Proteome of Paracoccus denitrificans cells grown in minimal medium on two-carbon substrates (1 to 275 of 1655)

Paracoccus denitrificans is a soil alphaproteobacterium that can grow on ethylene glycol, a monomer of the plastic PET, as its only carbon source. The cells were grown in mineral medium with glyoxylate or ethylene glycol as the carbon source, and whole-cell protein extracts were digested and analysed by shotgun mass spectrometry. Ethylene glycol is oxidised via glycolaldehyde and glycolate to glyoxylate. Glyoxylate then enters central metabolism through the β-hydroxyaspartate cycle (BHAC).

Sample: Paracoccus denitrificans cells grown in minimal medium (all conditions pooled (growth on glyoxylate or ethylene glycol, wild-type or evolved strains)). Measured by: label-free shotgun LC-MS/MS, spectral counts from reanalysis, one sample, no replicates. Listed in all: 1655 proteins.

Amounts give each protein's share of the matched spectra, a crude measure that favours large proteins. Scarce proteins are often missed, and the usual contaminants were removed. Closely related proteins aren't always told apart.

1. Pden_2763 Outer membrane porin: 20000 ppm
2. bhcA L-aspartate--glyoxylate aminotransferase: 13000 ppm
3. groEL1 Chaperonin GroEL: 12000 ppm
4. Pden_1328 Extracellular solute-binding protein, family 5: 9800 ppm
5. tuf1 Elongation factor Tu: 8200 ppm
6. bhcD Iminosuccinate reductase: 8000 ppm
7. rpoB DNA-directed RNA polymerase subunit beta: 6900 ppm
8. fusA Elongation factor G: 6500 ppm
9. rpoC DNA-directed RNA polymerase subunit beta': 6300 ppm
10. Pden_1368 TonB-dependent receptor: 6000 ppm
11. Pden_2224 Malate dehydrogenase (Oxaloacetate-decarboxylating) (NADP(+))., Phosphate acetyltransferase: 6000 ppm
12. Pden_3786 30S ribosomal protein S1: 5800 ppm
13. atpA ATP synthase subunit alpha: 5600 ppm
14. pnp Polyribonucleotide nucleotidyltransferase: 5600 ppm
15. bhcC 3-hydroxy-D-aspartate aldolase: 4900 ppm
16. pdhA Pyruvate dehydrogenase E1 component subunit alpha: 4900 ppm
17. Pden_0093 Polysaccharide biosynthesis protein CapD: 4700 ppm
18. bhcB beta-hydroxyaspartate dehydratase: 4400 ppm
19. atpD ATP synthase subunit beta: 4200 ppm
20. Pden_3890 Acetyltransferase component of pyruvate dehydrogenase complex: 3800 ppm
21. Pden_0611 Dihydrolipoyl dehydrogenase: 3700 ppm
22. Pden_2961 Isocitrate dehydrogenase: 3700 ppm
23. Pden_1671 Extracellular solute-binding protein, family 5: 3600 ppm
24. sucC Succinate--CoA ligase [ADP-forming] subunit beta: 3600 ppm
25. Pden_0555 2-oxoglutarate dehydrogenase E1 component: 3500 ppm
26. Pden_3891 Pyruvate dehydrogenase E1 component subunit beta: 3300 ppm
27. alaS Alanine--tRNA ligase: 3100 ppm
28. rpsC Small ribosomal subunit protein uS3: 3100 ppm
29. bamA Outer membrane protein assembly factor BamA: 3100 ppm
30. mdh Malate dehydrogenase: 3000 ppm
31. Pden_4301 Aconitate hydratase: 2900 ppm
32. Pden_1559 Polysaccharide export protein: 2900 ppm
33. rplD Large ribosomal subunit protein uL4: 2800 ppm
34. rpsD Small ribosomal subunit protein uS4: 2800 ppm
35. tsf Elongation factor Ts: 2700 ppm
36. dnaK Chaperone protein DnaK: 2700 ppm
37. rplY Large ribosomal subunit protein bL25: 2700 ppm
38. Pden_4048 NAD(P) transhydrogenase subunit alpha: 2700 ppm
39. valS Valine--tRNA ligase: 2700 ppm
40. Pden_0958 Poly(R)-hydroxyalkanoic acid synthase, class I: 2600 ppm
41. Pden_4710 Glucose-methanol-choline oxidoreductase: 2600 ppm
42. Pden_4567 Aconitase: 2600 ppm
43. acsA Acetyl-coenzyme A synthetase: 2600 ppm
44. Pden_2550 Electron transfer flavoprotein subunit beta: 2600 ppm
45. infB Translation initiation factor IF-2: 2600 ppm
46. cysC Multifunctional fusion protein: 2500 ppm
47. lysS Lysine--tRNA ligase: 2500 ppm
48. Pden_1920 fructose-bisphosphate aldolase: 2500 ppm
49. argG Argininosuccinate synthase: 2500 ppm
50. rplB Large ribosomal subunit protein uL2: 2500 ppm
51. rpsM Small ribosomal subunit protein uS13: 2500 ppm
52. proS Proline--tRNA ligase: 2400 ppm
53. Pden_4377 Ribonucleoside-diphosphate reductase: 2400 ppm
54. rplC Large ribosomal subunit protein uL3: 2400 ppm
55. rplM Large ribosomal subunit protein uL13: 2400 ppm
56. rpsE Small ribosomal subunit protein uS5: 2400 ppm
57. Pden_0569 Succinate dehydrogenase flavoprotein subunit: 2400 ppm
58. Pden_1766 Nucleoside-binding protein: 2300 ppm
59. leuS Leucine--tRNA ligase: 2300 ppm
60. secA Protein translocase subunit SecA: 2300 ppm
61. Pden_0590 Membrane protein involved in aromatic hydrocarbon degradation: 2300 ppm
62. Pden_0551 Dihydrolipoyl dehydrogenase: 2300 ppm
63. Pden_0793 L-aspartate-binding protein / L-glutamate-binding protein / L-glutamine-binding protein / L-asparagine-binding protein: 2300 ppm
64. rne Ribonuclease E: 2300 ppm
65. Pden_0814 D-3-phosphoglycerate dehydrogenase: 2200 ppm
66. Pden_1933 O-acetylhomoserine sulfhydrolase: 2200 ppm
67. Pden_4465 Glyceraldehyde-3-phosphate dehydrogenase: 2200 ppm
68. ilvC Ketol-acid reductoisomerase (NADP(+)): 2200 ppm
69. Pden_1248 Extracellular solute-binding protein, family 5: 2200 ppm
70. atpG ATP synthase gamma chain: 2200 ppm
71. gcvP Glycine dehydrogenase (decarboxylating): 2200 ppm
72. ileS Isoleucine--tRNA ligase: 2200 ppm
73. Pden_3716 Citrate synthase: 2100 ppm
74. rpsK Small ribosomal subunit protein uS11: 2100 ppm
75. pckA Phosphoenolpyruvate carboxykinase (ATP): 2100 ppm
76. rplS Large ribosomal subunit protein bL19: 2100 ppm
77. rplA Large ribosomal subunit protein uL1: 2100 ppm
78. Pden_4144 Pyruvate carboxylase: 2100 ppm
79. carB Carbamoyl phosphate synthase large chain: 2100 ppm
80. rpsB Small ribosomal subunit protein uS2: 2100 ppm
81. Pden_3872 Glutamate dehydrogenase: 2100 ppm
82. Pden_3932 Amino acid/amide ABC transporter substrate-binding protein, HAAT family: 2100 ppm
83. rpoD RNA polymerase sigma factor RpoD: 2000 ppm
84. aspS Aspartate--tRNA(Asp/Asn) ligase: 2000 ppm
85. rplF Large ribosomal subunit protein uL6: 2000 ppm
86. Pden_2241 NADH-quinone oxidoreductase: 2000 ppm
87. Pden_1653 Lytic murein transglycosylase: 2000 ppm
88. Pden_2026 Acetyl-CoA acetyltransferase: 2000 ppm
89. rplE Large ribosomal subunit protein uL5: 2000 ppm
90. Pden_2364 Alpha-2-macroglobulin domain protein: 1900 ppm
91. gyrB DNA gyrase subunit B: 1900 ppm
92. Pden_0488 Glutamate synthase: 1900 ppm
93. Pden_0554 Dihydrolipoyllysine-residue succinyltransferase component of 2-oxoglutarate dehydrogenase complex: 1900 ppm
94. Pden_4463 Adenylosuccinate lyase: 1900 ppm
95. katG Catalase-peroxidase: 1800 ppm
96. Pden_0848 Malate dehydrogenase (Oxaloacetate-decarboxylating) (NADP(+)), Phosphate acetyltransferase: 1800 ppm
97. Pden_1275 Transketolase: 1800 ppm
98. pepA Probable cytosol aminopeptidase: 1800 ppm
99. Pden_2189 Cobaltochelatase subunit CobS: 1800 ppm
100. gltX1 Glutamate--tRNA ligase 1: 1800 ppm
101. argS Arginine--tRNA ligase: 1800 ppm
102. Pden_0630 Aromatic amino acid aminotransferase apoenzyme: 1800 ppm
103. Pden_2088 Endonuclease: 1700 ppm
104. Pden_0425 Electron transfer flavoprotein-ubiquinone oxidoreductase: 1700 ppm
105. rplN Large ribosomal subunit protein uL14: 1700 ppm
106. nuoD NADH-quinone oxidoreductase subunit D: 1700 ppm
107. argJ Arginine biosynthesis bifunctional protein ArgJ: 1700 ppm
108. Pden_4134 YjbH domain-containing protein: 1700 ppm
109. Pden_0951 Vitamin B12-dependent ribonucleotide reductase: 1700 ppm
110. Pden_0857 Enoyl-[acyl-carrier-protein] reductase: 1700 ppm
111. thiC Phosphomethylpyrimidine synthase: 1700 ppm
112. rplQ Large ribosomal subunit protein bL17: 1700 ppm
113. rpsF Small ribosomal subunit protein bS6: 1700 ppm
114. Pden_3670 Protein HflK: 1700 ppm
115. thrS Threonine--tRNA ligase: 1700 ppm
116. Pden_4382 TonB-dependent receptor: 1700 ppm
117. Pden_4462 Glutamine synthetase: 1600 ppm
118. leuB 3-isopropylmalate dehydrogenase: 1600 ppm
119. Pden_2678 Translocation and assembly module TamB C-terminal domain-containing protein: 1600 ppm
120. rpmA Large ribosomal subunit protein bL27: 1600 ppm
121. guaB Inosine-5'-monophosphate dehydrogenase: 1600 ppm
122. rho Transcription termination factor Rho: 1600 ppm
123. Pden_1303 Ppx/GppA phosphatase: 1600 ppm
124. Pden_2169 Acetolactate synthase: 1600 ppm
125. Pden_4053 Aminopeptidase N: 1600 ppm
126. polA DNA polymerase I: 1600 ppm
127. nusA Transcription termination/antitermination protein NusA: 1600 ppm
128. Pden_2170 Acetolactate synthase small subunit: 1600 ppm
129. rpoA DNA-directed RNA polymerase subunit alpha: 1600 ppm
130. ilvE Branched-chain-amino-acid aminotransferase: 1600 ppm
131. adh Aldehyde dehydrogenase: 1600 ppm
132. Pden_1876 Fructose-1,6-bisphosphatase: 1500 ppm
133. Pden_2871 3-hydroxyacyl-CoA dehydrogenase: 1500 ppm
134. Pden_1941 Glyoxylate reductase: 1500 ppm
135. rplI Large ribosomal subunit protein bL9: 1500 ppm
136. rpsH Small ribosomal subunit protein uS8: 1500 ppm
137. tig Trigger factor: 1500 ppm
138. Pden_3916 Amidohydrolase: 1500 ppm
139. Pden_0862 Aspartokinase: 1500 ppm
140. rpsG Small ribosomal subunit protein uS7: 1500 ppm
141. Pden_0041 Glycine oxidase: 1500 ppm
142. Pden_1563 TRAP dicarboxylate transporter-DctP subunit: 1500 ppm
143. Pden_2834 Beta sliding clamp: 1500 ppm
144. asd Aspartate-semialdehyde dehydrogenase: 1500 ppm
145. topA DNA topoisomerase 1: 1400 ppm
146. ffh Signal recognition particle protein: 1400 ppm
147. Pden_2980 Periplasmic binding protein: 1400 ppm
148. purH Bifunctional purine biosynthesis protein PurH: 1400 ppm
149. Pden_4012 ATPase AAA-2 domain protein: 1400 ppm
150. glyA Serine hydroxymethyltransferase: 1400 ppm
151. metG Methionine--tRNA ligase: 1400 ppm
152. sucD Succinate--CoA ligase: 1400 ppm
153. Pden_2426 Pyrrolo-quinoline quinone: 1400 ppm
154. Pden_0447 Reverse transcriptase domain-containing protein: 1400 ppm
155. ilvD Dihydroxy-acid dehydratase: 1400 ppm
156. Pden_2727 Type I secretion outer membrane protein, TolC family: 1400 ppm
157. rpsP Small ribosomal subunit protein bS16: 1400 ppm
158. leuA 2-isopropylmalate synthase: 1400 ppm
159. Pden_3812 ATP-dependent Clp protease, ATP-binding subunit clpA: 1400 ppm
160. pheT Phenylalanine--tRNA ligase beta subunit: 1400 ppm
161. lon Lon protease: 1400 ppm
162. Pden_3671 Protease FtsH subunit HflC: 1400 ppm
163. pgk Phosphoglycerate kinase: 1400 ppm
164. gyrA DNA gyrase subunit A: 1400 ppm
165. Pden_2904 3-oxoacyl-[acyl-carrier-protein] synthase 2: 1300 ppm
166. Pden_2027 3-oxoacyl-[acyl-carrier-protein] reductase: 1300 ppm
167. Pden_0405 Histone family protein DNA-binding protein: 1300 ppm
168. Pden_2875 OmpA/MotB domain protein: 1300 ppm
169. Pden_2257 Succinate semialdehyde dehydrogenase: 1300 ppm
170. Pden_1683 Ribose/galactose/methyl galactoside import ATP-binding protein: 1300 ppm
171. Pden_3552 ATP-dependent carboxylate-amine ligase domain protein, ATP-grasp: 1300 ppm
172. Pden_3556 N-acetylneuraminate synthase: 1300 ppm
173. Pden_0515 Sarcosine oxidase, alpha subunit family: 1300 ppm
174. rplP Large ribosomal subunit protein uL16: 1300 ppm
175. Pden_0492 NAD-dependent epimerase/dehydratase: 1300 ppm
176. ettA Energy-dependent translational throttle protein EttA: 1300 ppm
177. Pden_2276 Pyruvate kinase: 1300 ppm
178. Pden_1384 Vitamin B12-dependent ribonucleotide reductase: 1300 ppm
179. Pden_4791 Phospho-2-dehydro-3-deoxyheptonate aldolase: 1300 ppm
180. Pden_3934 Phospho-2-dehydro-3-deoxyheptonate aldolase: 1300 ppm
181. glyS Glycine--tRNA ligase beta subunit: 1300 ppm
182. Pden_2508 Carboxyl-terminal protease: 1300 ppm
183. Pden_1324 Oligopeptide/dipeptide ABC transporter, ATPase subunit: 1300 ppm
184. bipA Large ribosomal subunit assembly factor BipA: 1300 ppm
185. purA Adenylosuccinate synthetase: 1300 ppm
186. Pden_1271 Biotin carboxylase: 1300 ppm
187. Pden_3917 Uracil-xanthine permease: 1300 ppm
188. ftsH ATP-dependent zinc metalloprotease FtsH: 1300 ppm
189. glcB Malate synthase G: 1300 ppm
190. Pden_0089 DUF4910 domain-containing protein: 1300 ppm
191. ftsZ Cell division protein FtsZ: 1300 ppm
192. Pden_2510 Lytic murein transglycosylase: 1300 ppm
193. Pden_3967 SufBD protein: 1200 ppm
194. ribB 3,4-dihydroxy-2-butanone 4-phosphate synthase: 1200 ppm
195. Pden_1807 Extracellular solute-binding protein, family 5: 1200 ppm
196. Pden_3964 Iron-regulated ABC transporter membrane component SufB: 1200 ppm
197. Pden_0522 ErfK/YbiS/YcfS/YnhG family protein: 1200 ppm
198. Pden_3984 Aminotransferase: 1200 ppm
199. Pden_4315 Threonine synthase: 1200 ppm
200. Pden_1675 3D-(3,5/4)-trihydroxycyclohexane-1,2-dione hydrolase: 1200 ppm
201. Pden_1832 Oligoendopeptidase, pepF/M3 family: 1200 ppm
202. dapD 2,3,4,5-tetrahydropyridine-2,6-dicarboxylate N-succinyltransferase: 1200 ppm
203. Pden_1325 Oligopeptide/dipeptide ABC transporter, ATPase subunit: 1200 ppm
204. Pden_3972 Transcriptional regulator, LysR family: 1200 ppm
205. Pden_5036 ParB-like partition protein: 1200 ppm
206. Pden_1380 Helicase HerA-like C-terminal domain-containing protein: 1200 ppm
207. parC DNA topoisomerase 4 subunit A: 1200 ppm
208. Pden_0655 Nitrite/sulfite reductase, hemoprotein beta-component, ferrodoxin domain protein: 1200 ppm
209. dnaX DNA polymerase III subunit gamma/tau: 1200 ppm
210. metZ O-succinylhomoserine sulfhydrylase: 1200 ppm
211. fumC Fumarate hydratase class II: 1200 ppm
212. Pden_0007 ParB-like partition protein: 1200 ppm
213. Pden_0796 L-aspartate ABC transporter ATP-binding protein / L-glutamine ABC transporter ATP-binding protein / L-glutamate ABC transporter ATP-binding protein / L-asparagine ABC transporter ATP-binding protein: 1200 ppm
214. rplK Large ribosomal subunit protein uL11: 1200 ppm
215. serS Serine--tRNA ligase: 1200 ppm
216. purC Phosphoribosylaminoimidazole-succinocarboxamide synthase: 1200 ppm
217. trpB Tryptophan synthase beta chain: 1200 ppm
218. Pden_2840 Acyl-CoA dehydrogenase: 1200 ppm
219. Pden_3684 propionyl-CoA carboxylase: 1100 ppm
220. thyX Flavin-dependent thymidylate synthase: 1100 ppm
221. Pden_0090 Formyl transferase N-terminal domain-containing protein: 1100 ppm
222. Pden_1828 Helicase domain protein: 1100 ppm
223. Pden_2679 Surface antigen (D15): 1100 ppm
224. pyrG CTP synthase: 1100 ppm
225. Pden_2297 UTP--glucose-1-phosphate uridylyltransferase: 1100 ppm
226. Pden_3957 Amino acid/amide ABC transporter substrate-binding protein, HAAT family: 1100 ppm
227. iolG Inositol 2-dehydrogenase: 1100 ppm
228. glmS Glutamine--fructose-6-phosphate aminotransferase [isomerizing]: 1100 ppm
229. bamD Outer membrane protein assembly factor BamD: 1100 ppm
230. Pden_3931 Amino acid/amide ABC transporter ATP-binding protein 1, HAAT family: 1100 ppm
231. Pden_4458 Small ribosomal subunit protein bS1: 1100 ppm
232. Pden_0799 Citrate (Pro-3S)-lyase: 1100 ppm
233. Pden_2955 Carboxynorspermidine dehydrogenase: 1100 ppm
234. Pden_4387 Carbohydrate ABC transporter substrate-binding protein, CUT1 family: 1100 ppm
235. Pden_0807 ErfK/YbiS/YcfS/YnhG family protein: 1100 ppm
236. eno Enolase: 1100 ppm
237. Pden_4673 Band 7 protein: 1100 ppm
238. Pden_0035 Aminopyrimidine aminohydrolase: 1100 ppm
239. Pden_0434 3-methylmercaptopropionyl-CoA dehydrogenase: 1100 ppm
240. Pden_2151 Polyamine ABC trasnporter, periplasmic polyamine-binding protein: 1100 ppm
241. Pden_2786 Import inner membrane translocase, subunit Tim44: 1100 ppm
242. murE UDP-N-acetylmuramoyl-L-alanyl-D-glutamate--2,6-diaminopimelate ligase: 1100 ppm
243. rpsQ Small ribosomal subunit protein uS17: 1000 ppm
244. cysD Sulfate adenylyltransferase subunit 2: 1000 ppm
245. nuoC NADH-quinone oxidoreductase subunit C: 1000 ppm
246. rpsS Small ribosomal subunit protein uS19: 1000 ppm
247. Pden_0431 Lipoprotein: 1000 ppm
248. Pden_2551 Electron transfer flavoprotein subunit alpha: 1000 ppm
249. pyrH Uridylate kinase: 1000 ppm
250. Pden_4712 Septum site-determining protein MinD: 1000 ppm
251. rpsL Small ribosomal subunit protein uS12: 1000 ppm
252. Pden_0608 Extracellular solute-binding protein, family 5: 1000 ppm
253. Pden_2196 D-isomer specific 2-hydroxyacid dehydrogenase, NAD-binding protein: 980 ppm
254. Pden_0707 Inositol-1-monophosphatase: 980 ppm
255. hisS Histidine--tRNA ligase: 980 ppm
256. Pden_4479 methylmalonate-semialdehyde dehydrogenase (CoA acylating): 980 ppm
257. prs Ribose-phosphate pyrophosphokinase: 980 ppm
258. recA Protein RecA: 980 ppm
259. Pden_0193 TRAP dicarboxylate transporter-DctP subunit: 980 ppm
260. nusG Transcription termination/antitermination protein NusG: 980 ppm
261. Pden_2951 Toxic anion resistance family protein: 980 ppm
262. Pden_0813 phosphoserine transaminase: 980 ppm
263. Pden_4321 Cytochrome c oxidase subunit 2: 960 ppm
264. Pden_3970 Cysteine desulfurase: 960 ppm
265. rplO Large ribosomal subunit protein uL15: 960 ppm
266. Pden_2228 Beta-lactamase domain protein: 960 ppm
267. yidC Membrane protein insertase YidC: 960 ppm
268. Pden_1849 UspA domain protein: 960 ppm
269. rplW Large ribosomal subunit protein uL23: 960 ppm
270. Pden_2208 Thioredoxin reductase: 960 ppm
271. uvrB UvrABC system protein B: 930 ppm
272. Pden_1527 DEAD/DEAH box helicase domain protein: 930 ppm
273. Pden_1650 3-oxoacyl-[acyl-carrier-protein] synthase 1: 930 ppm
274. Pden_1314 Glucans biosynthesis protein G: 930 ppm
275. Pden_1743 DEAD/DEAH box helicase domain protein: 930 ppm

All four enzymes of the β-hydroxyaspartate cycle (the aminotransferase BhcA, the aldolase BhcC, the dehydratase BhcB and the reductase BhcD) rank near the top, alongside an outer membrane porin, GroEL, elongation factors and pyruvate dehydrogenase subunits. This fits cells that assimilate glyoxylate through the cycle. The list pools cultures grown on glyoxylate or ethylene glycol, wild-type and evolved strains, so it does not describe any single condition. The values are shares of the total signal, not absolute amounts.